Title: Rattus norvegicus Serine/threonine-protein kinase Sgk2 (Sgk2) [Q8R4U9]

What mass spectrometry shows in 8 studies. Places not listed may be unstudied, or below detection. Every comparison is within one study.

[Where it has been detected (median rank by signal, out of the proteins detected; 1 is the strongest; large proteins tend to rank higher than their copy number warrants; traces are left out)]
• kidney tubules | no. 1800 of 5900 (1 study)
• liver | no. 2000 of 4000 (4 studies, 1900 to 3600)
• kidney | no. 2400 of 5100 (3 studies, 1600 to 4500)
• glomerulus | no. 4300 of 6200 (1 study)

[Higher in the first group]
• liver of adult female Wistar rats | pregnancy (day 18 of gestation) vs non-pregnant | 2.4-fold (n=7)
• rat primary oligodendrocyte precursor cells differentiated into oligodendrocytes in culture for 72 h after siRNA electroporation | Fbxw7 siRNA knockdown vs non-targeting control siRNA | 1.6-fold (n=5)

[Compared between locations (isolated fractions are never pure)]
• Rattus norvegicus | kidney vs lung | quantified only in kidney (n=8, technical repeats)
• Rattus norvegicus | tubules vs glomeruli, after ex vivo perifusion | 13-fold higher (n=3)
• Rattus norvegicus | lung vs kidney | quantified only in kidney (n=4)
• Rattus norvegicus | testis vs kidney | quantified only in kidney (n=4)